## Acyl-CoA species in liver of sedentary young adult female F344 rats

Liver was taken from sedentary female Fischer 344 rats that served as controls in an 8-week treadmill endurance training study, which began when the rats were about six months old. Acyl-CoAs are fatty acids and other acyl groups bound to coenzyme A, their activated form for oxidation, synthesis and acyl transfer. They were purified from tissue homogenate by solid-phase extraction and measured by a targeted tandem mass spectrometry scan for the fragment common to all CoA thioesters.

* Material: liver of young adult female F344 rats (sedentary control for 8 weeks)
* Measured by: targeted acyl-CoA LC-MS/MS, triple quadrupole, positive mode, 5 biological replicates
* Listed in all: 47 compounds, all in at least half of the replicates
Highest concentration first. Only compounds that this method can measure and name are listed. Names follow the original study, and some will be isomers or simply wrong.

1. CoA
2. Acetyl-CoA
3. CoA 18:1
4. CoA 16:0
5. CoA 18:2
6. CoA 20:4
7. CoA 18:0
8. Propionyl-CoA
9. CoA 16:1
10. Butyryl-CoA
11. CoA 20:1
12. CoA 14:1
13. CoA 14:0
14. CoA 18:3
15. CoA 20:2
16. CoA 20:5
17. Hexanoyl-CoA
18. CoA 12:0
19. CoA 14:2
20. CoA 20:3
21. CoA 22:1
22. Decanoyl-CoA
23. CoA 19:1
24. Octanoyl-CoA
25. CoA 22:2
26. CoA 12:1
27. CoA 16:2
28. CoA 19:2
29. CoA 17:1
30. CoA 21:1
31. CoA 20:0
32. CoA 22:6
33. Malonyl-CoA
34. CoA 15:0 or CoA 14:1;OH
35. CoA 13:0
36. CoA 22:3
37. CoA 19:0
38. CoA 22:4
39. CoA 15:1
40. Crotonyl-CoA
41. 3-Hydroxypropionyl-CoA
42. CoA 22:5
43. CoA 11:0
44. CoA 12:2
45. CoA 14:0;OH
46. CoA 21:0
47. CoA 12:0;OH

Free coenzyme A and acetyl-CoA lead the list. They are followed by the long-chain species 18:1, 16:0, 18:2, 20:4 and 18:0, which reflect the fatty acids the liver takes up, oxidizes and esterifies. Species are assigned from mass alone, so unusual odd-chain or highly unsaturated assignments are less certain than the common ones.